Aminotran_1_2 domain-containing protein (LOC101252192), Solanum lycopersicum [A0A3Q7HVG8]

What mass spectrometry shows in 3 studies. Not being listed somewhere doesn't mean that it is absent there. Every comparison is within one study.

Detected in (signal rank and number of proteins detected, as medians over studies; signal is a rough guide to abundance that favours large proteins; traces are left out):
- leaf | #320 of 2100 (1 study)
- stamen | #360 of 2100 (1 study)

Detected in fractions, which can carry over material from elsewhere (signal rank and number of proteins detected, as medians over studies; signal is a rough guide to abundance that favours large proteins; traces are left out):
- phloem exudate | #340 of 1900 (1 study)